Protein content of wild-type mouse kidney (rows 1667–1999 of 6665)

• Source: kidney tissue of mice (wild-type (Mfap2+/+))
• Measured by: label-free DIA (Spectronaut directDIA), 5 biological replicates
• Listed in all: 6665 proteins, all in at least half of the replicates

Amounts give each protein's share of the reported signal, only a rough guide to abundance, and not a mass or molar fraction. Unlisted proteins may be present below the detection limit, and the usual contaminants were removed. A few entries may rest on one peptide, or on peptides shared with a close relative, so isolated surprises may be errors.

Stt3b (Dolichyl-diphosphooligosaccharide--protein glycosyltransferase subunit STT3B): 94 ppm; Rnf148 (RING finger protein 148): 94 ppm; Cpped1 (Serine/threonine-protein phosphatase CPPED1): 94 ppm; Stt3a (Dolichyl-diphosphooligosaccharide--protein glycosyltransferase subunit STT3A): 93 ppm; Thumpd1 (THUMP domain-containing protein 1): 93 ppm; Apcs (Serum amyloid P-component): 93 ppm; Ptprk (Receptor-type tyrosine-protein phosphatase kappa): 93 ppm; Rab11fip5 (Rab11 family-interacting protein 5): 93 ppm; Fam234a (Protein FAM234A): 93 ppm; Gltp (Glycolipid transfer protein): 93 ppm; Gps1 (COP9 signalosome complex subunit 1): 93 ppm; Rars2 (Probable arginine--tRNA ligase, mitochondrial): 92 ppm; Lamb1 (Laminin subunit beta-1): 92 ppm; Ces1e (Carboxylesterase 1E): 92 ppm; Srsf7 (Serine/arginine-rich splicing factor 7): 92 ppm.
Camk2g (Calcium/calmodulin-dependent protein kinase type II subunit gamma): 92 ppm; Peak1 (Inactive tyrosine-protein kinase PEAK1): 92 ppm; Cisd3 (CDGSH iron-sulfur domain-containing protein 3, mitochondrial): 92 ppm; Yipf1 (Protein YIPF1): 92 ppm; Slc6a19 (Sodium-dependent neutral amino acid transporter B(0)AT1): 92 ppm; Srrt (Serrate RNA effector molecule homolog): 92 ppm; Coq3 (Ubiquinone biosynthesis O-methyltransferase, mitochondrial): 92 ppm; Sdc4 (Syndecan-4): 92 ppm; Lsm2 (U6 snRNA-associated Sm-like protein LSm2): 92 ppm; Pmm2 (Phosphomannomutase 2): 92 ppm; Pds5b (Sister chromatid cohesion protein PDS5 homolog B): 91 ppm; Ckap4 (Cytoskeleton-associated protein 4): 91 ppm; Pfdn2 (Prefoldin subunit 2): 91 ppm; Rbx1 (E3 ubiquitin-protein ligase RBX1): 91 ppm; U2af2 (Splicing factor U2AF 65 kDa subunit): 91 ppm.
Slc12a7 (Solute carrier family 12 member 7): 91 ppm; Usp47 (Ubiquitin carboxyl-terminal hydrolase 47): 91 ppm; Thop1 (Thimet oligopeptidase): 91 ppm; Sephs2 (Selenide, water dikinase 2): 91 ppm; Tm9sf2 (Transmembrane 9 superfamily member 2): 91 ppm; Cnpy2 (Protein canopy homolog 2): 91 ppm; Stfa2 (Stefin-2): 91 ppm; Acsl6 (Long-chain-fatty-acid--CoA ligase 6): 91 ppm; Numa1 (Nuclear mitotic apparatus protein 1): 91 ppm; Glg1 (Golgi apparatus protein 1): 91 ppm; Ranbp1 (Ran-specific GTPase-activating protein): 90 ppm; Scly (Selenocysteine lyase): 90 ppm; Exoc4 (Exocyst complex component 4): 90 ppm; Psmb2 (Proteasome subunit beta type-2): 90 ppm; Mcam (Cell surface glycoprotein MUC18): 90 ppm.
Atp6v1c2 (V-type proton ATPase subunit C 2): 90 ppm; Sorbs1 (Sorbin and SH3 domain-containing protein 1): 90 ppm; Clptm1 (Putative lipid scramblase CLPTM1): 90 ppm; Fbxo7 (F-box only protein 7): 90 ppm; Usp9x (Ubiquitin carboxyl-terminal hydrolase 9X): 90 ppm; Ndrg3 (Protein NDRG3): 90 ppm; Safb2 (Scaffold attachment factor B2): 90 ppm; Mycbp (c-Myc-binding protein): 90 ppm; Txnrd2 (Thioredoxin reductase 2, mitochondrial): 89 ppm; Nap1l1 (Nucleosome assembly protein 1-like 1): 89 ppm; Gna11 (Guanine nucleotide-binding protein subunit alpha-11): 89 ppm; Actbl2 (Beta-actin-like protein 2): 89 ppm; Slc33a1 (Acetyl-coenzyme A transporter 1): 89 ppm; Ppm1b (Protein phosphatase 1B): 89 ppm; Tuba3a (Tubulin alpha-3 chain): 89 ppm.
Hdac6 (Protein deacetylase HDAC6): 89 ppm; Poldip2 (Polymerase delta-interacting protein 2): 89 ppm; Rps21 (Small ribosomal subunit protein eS21): 89 ppm; Slc25a45 (Solute carrier family 25 member 45): 89 ppm; Lars2 (Probable leucine--tRNA ligase, mitochondrial): 89 ppm; Slc5a1 (Sodium/glucose cotransporter 1): 89 ppm; Cmas (N-acylneuraminate cytidylyltransferase): 89 ppm; Bcl2l13 (Bcl-2-like protein 13): 88 ppm; Preb (Guanine nucleotide-exchange factor SEC12): 88 ppm; Htatip2 (Protein HTATIP2): 88 ppm; Itpr1 (Inositol 1,4,5-trisphosphate-gated calcium channel ITPR1): 88 ppm; Pdlim1 (PDZ and LIM domain protein 1): 88 ppm; Syne1 (Nesprin-1): 88 ppm; Hacd3 (Very-long-chain (3R)-3-hydroxyacyl-CoA dehydratase 3): 88 ppm; Arf6 (ADP-ribosylation factor 6): 88 ppm.
Sgpl1 (Sphingosine-1-phosphate lyase 1): 88 ppm; Cyfip2 (Cytoplasmic FMR1-interacting protein 2): 88 ppm; Lmcd1 (LIM and cysteine-rich domains protein 1): 87 ppm; Pcmt1 (Protein-L-isoaspartate(D-aspartate) O-methyltransferase): 87 ppm; Nif3l1 (NIF3-like protein 1): 87 ppm; Mrpl45 (Large ribosomal subunit protein mL45): 87 ppm; Ppt1 (Palmitoyl-protein thioesterase 1): 87 ppm; Papss1 (Bifunctional 3'-phosphoadenosine 5'-phosphosulfate synthase 1): 87 ppm; Ilk (Scaffold protein ILK): 87 ppm; Atxn10 (Ataxin-10): 87 ppm; Gns (N-acetylglucosamine-6-sulfatase): 87 ppm; Tpp2 (Tripeptidyl-peptidase 2): 87 ppm; Arg2 (Arginase-2, mitochondrial): 87 ppm; Myo1d (Unconventional myosin-Id): 87 ppm; Pex11a (Peroxisomal membrane protein 11A): 87 ppm.
Hacl1 (2-hydroxyacyl-CoA lyase 1): 87 ppm; Ermp1 (Endoplasmic reticulum metallopeptidase 1): 87 ppm; Rbm39 (RNA-binding protein 39): 87 ppm; Ren1 (Renin-1): 86 ppm; Eif3l (Eukaryotic translation initiation factor 3 subunit L): 86 ppm; Galnt11 (Polypeptide N-acetylgalactosaminyltransferase 11): 86 ppm; Ca14 (Carbonic anhydrase 14): 86 ppm; Gmpr2 (GMP reductase 2): 86 ppm; Tm9sf4 (Transmembrane 9 superfamily member 4): 86 ppm; Fxr2 (RNA-binding protein FXR2): 86 ppm; Uroc1 (Urocanate hydratase): 86 ppm; Psmb6 (Proteasome subunit beta type-6): 86 ppm; Snrnp70 (U1 small nuclear ribonucleoprotein 70 kDa): 86 ppm; Acta1 (Actin, alpha skeletal muscle): 86 ppm; Dsp (Desmoplakin): 86 ppm.
Sptlc2 (Serine palmitoyltransferase 2): 86 ppm; Uchl5 (Ubiquitin carboxyl-terminal hydrolase isozyme L5): 86 ppm; Itga1 (Integrin alpha-1): 85 ppm; Dpm1 (Dolichol-phosphate mannosyltransferase subunit 1): 85 ppm; Rbbp9 (Serine hydrolase RBBP9): 85 ppm; Fkbp3 (Peptidyl-prolyl cis-trans isomerase FKBP3): 85 ppm; Ppp1r2 (Protein phosphatase inhibitor 2): 85 ppm; Etf1 (Eukaryotic peptide chain release factor subunit 1): 85 ppm; Tmem109 (Voltage-gated monoatomic cation channel TMEM109): 85 ppm; Fbl (rRNA 2'-O-methyltransferase fibrillarin): 85 ppm; Apoc3 (Apolipoprotein C-III): 85 ppm; Fam107b (Protein FAM107B): 85 ppm; Csrp2 (Cysteine and glycine-rich protein 2): 85 ppm; Smarcc2 (SWI/SNF complex subunit SMARCC2): 85 ppm; Cyp4v2 (Cytochrome P450 4V2): 85 ppm.
Cd99 (CD99 antigen): 85 ppm; Mrpl4 (Large ribosomal subunit protein uL4m): 85 ppm; Gfpt1 (Glutamine--fructose-6-phosphate aminotransferase [isomerizing] 1): 85 ppm; Atp5mj (ATP synthase F(0) complex subunit j, mitochondrial): 85 ppm; Rpl27 (Large ribosomal subunit protein eL27): 85 ppm; Cdhr5 (Cadherin-related family member 5): 85 ppm; Rps6ka3 (Ribosomal protein S6 kinase alpha-3): 85 ppm; Atp2b4 (Plasma membrane calcium-transporting ATPase 4): 84 ppm; Eif3k (Eukaryotic translation initiation factor 3 subunit K): 84 ppm; Tra2b (Transformer-2 protein homolog beta): 84 ppm; Raly (RNA-binding protein Raly): 84 ppm; Cyp51a1 (Lanosterol 14-alpha demethylase): 84 ppm; Nup93 (Nuclear pore complex protein Nup93): 84 ppm; Reep5 (Receptor expression-enhancing protein 5): 84 ppm; Isg15 (Ubiquitin-like protein ISG15): 84 ppm.
Arpc5l (Actin-related protein 2/3 complex subunit 5-like protein): 84 ppm; Lrp1 (Prolow-density lipoprotein receptor-related protein 1): 84 ppm; Cyfip1 (Cytoplasmic FMR1-interacting protein 1): 84 ppm; Nadk (NAD kinase): 83 ppm; Hnrnpdl (Heterogeneous nuclear ribonucleoprotein D-like): 83 ppm; Fam151a (Protein FAM151A): 83 ppm; Ndufaf4 (NADH dehydrogenase [ubiquinone] 1 alpha subcomplex assembly factor 4): 83 ppm; Ssr4 (Translocon-associated protein subunit delta): 83 ppm; Hikeshi (Protein Hikeshi): 83 ppm; Osbpl11 (Oxysterol-binding protein-related protein 11): 83 ppm; Ctsl (Procathepsin L): 83 ppm; Dhx36 (ATP-dependent DNA/RNA helicase DHX36): 83 ppm; Wars1 (Tryptophan--tRNA ligase, cytoplasmic): 83 ppm; Ufd1 (Ubiquitin recognition factor in ER-associated degradation protein 1): 83 ppm; Ankfy1 (Rabankyrin-5): 83 ppm.
Dhtkd1 (2-oxoadipate dehydrogenase complex component E1): 83 ppm; Npc2 (NPC intracellular cholesterol transporter 2): 83 ppm; Cgnl1 (Cingulin-like protein 1): 83 ppm; Mtfr1l (Mitochondrial fission regulator 1-like): 83 ppm; Lonp2 (Lon protease homolog 2, peroxisomal): 82 ppm; Hmgb3 (High mobility group protein B3): 82 ppm; Cldn7 (Claudin-7): 82 ppm; Agk (Acylglycerol kinase, mitochondrial): 82 ppm; Pgrmc2 (Membrane-associated progesterone receptor component 2): 82 ppm; Surf1 (Surfeit locus protein 1): 82 ppm; Mcat (Malonyl-CoA-acyl carrier protein transacylase, mitochondrial): 82 ppm; Mrps11 (Small ribosomal subunit protein uS11m): 82 ppm; Eps15 (Epidermal growth factor receptor substrate 15): 82 ppm; Plin3 (Perilipin-3): 82 ppm; Afmid (Kynurenine formamidase): 82 ppm.
Glrx5 (Glutaredoxin-related protein 5, mitochondrial): 82 ppm; Bin1 (Myc box-dependent-interacting protein 1): 81 ppm; Aldoc (Fructose-bisphosphate aldolase C): 81 ppm; Exoc2 (Exocyst complex component 2): 81 ppm; Oxnad1 (Oxidoreductase NAD-binding domain-containing protein 1): 81 ppm; Hspbp1 (Hsp70-binding protein 1): 81 ppm; Naga (Alpha-N-acetylgalactosaminidase): 81 ppm; Shpk (Sedoheptulokinase): 81 ppm; Stxbp1 (Syntaxin-binding protein 1): 81 ppm; Fam114a2 (Protein FAM114A2): 80 ppm; Ctps1 (CTP synthase 1): 80 ppm; Tardbp (TAR DNA-binding protein 43): 80 ppm; Slc25a16 (Solute carrier family 25 member 16): 80 ppm; Micos10 (MICOS complex subunit Mic10): 80 ppm; Gtf3c4 (General transcription factor 3C polypeptide 4): 80 ppm.
Ppm1a (Protein phosphatase 1A): 80 ppm; Samd9l (Sterile alpha motif domain-containing protein 9-like): 80 ppm; Cyp2d11 (Cytochrome P450 2D11): 80 ppm; Sbds (Ribosome maturation protein SBDS): 80 ppm; Irgm1 (Immunity-related GTPase family M protein 1): 80 ppm; L3hypdh (Trans-L-3-hydroxyproline dehydratase): 80 ppm; Ndufaf1 (Complex I intermediate-associated protein 30, mitochondrial): 80 ppm; Drg2 (Developmentally-regulated GTP-binding protein 2): 80 ppm; Zc3h15 (Zinc finger CCCH domain-containing protein 15): 80 ppm; Syne2 (Nesprin-2): 80 ppm; Pxmp2 (Peroxisomal membrane protein 2): 80 ppm; Coro1b (Coronin-1B): 80 ppm; Galk2 (N-acetylgalactosamine kinase): 80 ppm; Dcps (m7GpppX diphosphatase): 79 ppm; Mrpl40 (Large ribosomal subunit protein mL40): 79 ppm.
Mob1b/Mob1a (MOB kinase activator 1B): 79 ppm; Pck2 (Phosphoenolpyruvate carboxykinase [GTP], mitochondrial): 79 ppm; Ppp1r12a (Protein phosphatase 1 regulatory subunit 12A): 79 ppm; Ndufs8 (NADH dehydrogenase [ubiquinone] iron-sulfur protein 8, mitochondrial): 79 ppm; Timm8a1 (Mitochondrial import inner membrane translocase subunit Tim8 A): 79 ppm; Tpd52l1 (Tumor protein D53): 79 ppm; Myb/Mybl1 (Transcriptional activator Myb): 79 ppm; Slc2a1 (Solute carrier family 2, facilitated glucose transporter member 1): 79 ppm; Ces1 (Liver carboxylesterase 1): 79 ppm; Skic8 (Superkiller complex protein 8): 79 ppm; Pdk2 ([Pyruvate dehydrogenase (acetyl-transferring)] kinase isozyme 2, mitochondrial): 78 ppm; Cd47 (Leukocyte surface antigen CD47): 78 ppm; Strap (Serine-threonine kinase receptor-associated protein): 78 ppm; Amdhd2 (N-acetylglucosamine-6-phosphate deacetylase): 78 ppm; Npl (N-acetylneuraminate lyase): 78 ppm.
Smim1 (Small integral membrane protein 1): 78 ppm; Ipo5 (Importin-5): 78 ppm; Itgav (Integrin alpha-V): 78 ppm; Nploc4 (Nuclear protein localization protein 4 homolog): 78 ppm; Mrps23 (Small ribosomal subunit protein mS23): 78 ppm; Dnajb11 (DnaJ homolog subfamily B member 11): 78 ppm; Cfd (Complement factor D): 78 ppm; Nat8f1 (N-acetyltransferase 8F1): 78 ppm; Fhit (Bis(5'-adenosyl)-triphosphatase): 78 ppm; G6pc1 (Glucose-6-phosphatase catalytic subunit 1): 77 ppm; Copz1 (Coatomer subunit zeta-1): 77 ppm; Emc6 (ER membrane protein complex subunit 6): 77 ppm; Mrpl17 (Large ribosomal subunit protein bL17m): 77 ppm; Baiap2 (BAR/IMD domain-containing adapter protein 2): 77 ppm; Llgl2 (LLGL scribble cell polarity complex component 2): 77 ppm.
Rela (Transcription factor p65): 77 ppm; Mtnd4 (NADH-ubiquinone oxidoreductase chain 4): 77 ppm; Plpp3 (Phospholipid phosphatase 3): 77 ppm; Nsun2 (RNA cytosine C(5)-methyltransferase NSUN2): 77 ppm; Ykt6 (Synaptobrevin homolog YKT6): 77 ppm; Tmed9 (Transmembrane emp24 domain-containing protein 9): 77 ppm; U2surp (U2 snRNP-associated SURP motif-containing protein): 77 ppm; Cnn3 (Calponin-3): 76 ppm; Dpp7 (Dipeptidyl peptidase 2): 76 ppm; Cyp4a12a (Cytochrome P450 4A12A): 76 ppm; Grsf1 (G-rich sequence factor 1): 76 ppm; Dhx9 (ATP-dependent RNA helicase A): 76 ppm; Dbn1 (Drebrin): 76 ppm; Vnn1 (Pantetheinase): 76 ppm; Cadm1 (Cell adhesion molecule 1): 76 ppm.
Gmps (GMP synthase [glutamine-hydrolyzing]): 76 ppm; Cstb (Cystatin-B): 76 ppm; Pycr3 (Pyrroline-5-carboxylate reductase 3): 76 ppm; Stxbp3 (Syntaxin-binding protein 3): 76 ppm; Dctn4 (Dynactin subunit 4): 76 ppm; Dhodh (Dihydroorotate dehydrogenase (quinone), mitochondrial): 76 ppm; Flot1 (Flotillin-1): 76 ppm; Eif4h (Eukaryotic translation initiation factor 4H): 76 ppm; Ahsg (Alpha-2-HS-glycoprotein): 76 ppm; Mat2b (Methionine adenosyltransferase 2 subunit beta): 76 ppm; Atp5f1e (ATP synthase F(1) complex subunit epsilon, mitochondrial): 75 ppm; Sec63 (Translocation protein SEC63 homolog): 75 ppm; Tomm34 (Mitochondrial import receptor subunit TOM34): 75 ppm; Ppp1r21 (Protein phosphatase 1 regulatory subunit 21): 75 ppm; Ruvbl2 (RuvB-like 2): 75 ppm.
Hdgfl3 (Hepatoma-derived growth factor-related protein 3): 75 ppm; Ndufaf7 (Protein arginine methyltransferase NDUFAF7, mitochondrial): 75 ppm; Uck1 (Uridine-cytidine kinase 1): 75 ppm; Epb41l1 (Band 4.1-like protein 1): 75 ppm; Snta1 (Alpha-1-syntrophin): 75 ppm; Nek7 (Serine/threonine-protein kinase Nek7): 75 ppm; Syngr2 (Synaptogyrin-2): 75 ppm; Pex11b (Peroxisomal membrane protein 11B): 75 ppm; Srp54 (Signal recognition particle subunit SRP54): 75 ppm; Rad21 (Double-strand-break repair protein rad21 homolog): 75 ppm; Srp68 (Signal recognition particle subunit SRP68): 75 ppm; Dcaf8 (DDB1- and CUL4-associated factor 8): 74 ppm; Tln2 (Talin-2): 74 ppm; Ube3a (Ubiquitin-protein ligase E3A): 74 ppm; Eny2 (Transcription and mRNA export factor ENY2): 74 ppm.
Inpp5b (Type II inositol 1,4,5-trisphosphate 5-phosphatase): 74 ppm; Picalm (Phosphatidylinositol-binding clathrin assembly protein): 74 ppm; Cops5 (COP9 signalosome complex subunit 5): 74 ppm; Ivns1abp (Influenza virus NS1A-binding protein homolog): 74 ppm; Hebp1 (Heme-binding protein 1): 74 ppm; G6pdx (Glucose-6-phosphate 1-dehydrogenase X): 74 ppm; Tubb2b (Tubulin beta-2B chain): 74 ppm; Atp1b3 (Sodium/potassium-transporting ATPase subunit beta-3): 74 ppm; Ppfibp1 (Liprin-beta-1): 74 ppm; Ace2 (Angiotensin-converting enzyme 2): 74 ppm; Nasp (Nuclear autoantigenic sperm protein): 74 ppm; Rpl39 (Large ribosomal subunit protein eL39): 74 ppm; Prune1 (Exopolyphosphatase PRUNE1): 74 ppm; Eif4g3 (Eukaryotic translation initiation factor 4 gamma 3): 74 ppm; Aldh16a1 (Aldehyde dehydrogenase family 16 member A1): 74 ppm.
Cryzl1 (Quinone oxidoreductase-like protein 1): 74 ppm; Ddx28 (Probable ATP-dependent RNA helicase DDX28): 74 ppm; Ap1s1 (AP-1 complex subunit sigma-1A): 74 ppm; Lsm8 (U6 snRNA-associated Sm-like protein LSm8): 74 ppm; Pcbd2 (Pterin-4-alpha-carbinolamine dehydratase 2): 73 ppm; Coa3 (Cytochrome c oxidase assembly factor 3 homolog, mitochondrial): 73 ppm; Tmbim6 (Bax inhibitor 1): 73 ppm; Unc45a (Protein unc-45 homolog A): 73 ppm; Mcts1 (Malignant T-cell-amplified sequence 1): 73 ppm; Lancl2 (LanC-like protein 2): 73 ppm; Napsa (Napsin-A): 73 ppm; Nudt12 (NAD-capped RNA hydrolase NUDT12): 73 ppm; Bgn (Biglycan): 73 ppm; Ca15 (Carbonic anhydrase 15): 72 ppm; Cpsf6 (Cleavage and polyadenylation specificity factor subunit 6): 72 ppm.
Rnmt (mRNA cap guanine-N(7) methyltransferase): 72 ppm; Abcc2 (ATP-binding cassette sub-family C member 2): 72 ppm; Sae1 (SUMO-activating enzyme subunit 1): 72 ppm; Ttn (Titin): 72 ppm; Osbpl3 (Oxysterol-binding protein-related protein 3): 72 ppm; Wdr77 (Methylosome protein WDR77): 72 ppm; Arl8b (ADP-ribosylation factor-like protein 8B): 72 ppm; H2az1/H2az2 (Histone H2A.Z): 72 ppm; Rprd1b (Regulation of nuclear pre-mRNA domain-containing protein 1B): 72 ppm; Galc (Galactocerebrosidase): 72 ppm; Nlrx1 (NLR family member X1): 72 ppm; Cpd (Carboxypeptidase D): 72 ppm; Pawr (PRKC apoptosis WT1 regulator protein): 72 ppm; Khdrbs1 (KH domain-containing, RNA-binding, signal transduction-associated protein 1): 72 ppm; Hacd2 (Very-long-chain (3R)-3-hydroxyacyl-CoA dehydratase 2): 72 ppm.
Kras (GTPase KRas): 72 ppm; Gipc1 (PDZ domain-containing protein GIPC1): 72 ppm; Dnajb4 (DnaJ homolog subfamily B member 4): 72 ppm; Ecsit (Evolutionarily conserved signaling intermediate in Toll pathway, mitochondrial): 72 ppm; Mrpl24 (Large ribosomal subunit protein uL24m): 71 ppm; Coa7 (Cytochrome c oxidase assembly factor 7): 71 ppm; Pitrm1 (Presequence protease, mitochondrial): 71 ppm; Ccar2 (Cell cycle and apoptosis regulator protein 2): 71 ppm; Ppp2r5a (Serine/threonine-protein phosphatase 2A 56 kDa regulatory subunit alpha isoform): 71 ppm; Sptlc1 (Serine palmitoyltransferase 1): 71 ppm; Ppl (Periplakin): 71 ppm; Jup (Junction plakoglobin): 71 ppm; Prmt5 (Protein arginine N-methyltransferase 5): 71 ppm; Man1a1 (Mannosyl-oligosaccharide 1,2-alpha-mannosidase IA): 71 ppm; Micos13 (MICOS complex subunit MIC13): 71 ppm.
Dnm3 (Dynamin-3): 71 ppm; Pafah1b2 (Platelet-activating factor acetylhydrolase IB subunit alpha2): 70 ppm; Iffo1 (Non-homologous end joining factor IFFO1): 70 ppm.